**Drosophila melanogaster mRpS35, LD06441p [Q9VZX6]**

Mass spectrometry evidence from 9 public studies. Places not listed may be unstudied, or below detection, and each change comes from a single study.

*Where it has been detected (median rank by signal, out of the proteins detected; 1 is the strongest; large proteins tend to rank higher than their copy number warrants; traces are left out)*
  flight muscle [rank 720 of 2200 (1 study)]
  whole body [rank 2300 of 4900 (2 studies, 2000 to 2600)]
  larva [rank 2500 of 5100 (2 studies, 1700 to 3300)]
  testis [rank 2800 of 5700 (1 study)]
  head [rank 3000 of 5800 (2 studies, 2900 to 3000)]
  prepupa [rank 3800 of 6900 (1 study)]

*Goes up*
  P. entomophila infection (6 h) vs uninfected [dissected guts of adult male Drosophila melanogaster]: 1.9-fold (n=5)
  P. entomophila infection (16 h) vs uninfected [dissected guts of adult male Drosophila melanogaster]: 1.8-fold (n=5)
  P. entomophila infection (16 h) vs uninfected [dissected guts of adult female Drosophila melanogaster]: 2.1-fold (n=5)

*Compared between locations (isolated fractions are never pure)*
  jump muscle vs flight muscle [Drosophila melanogaster]: 3.8-fold lower (n=2)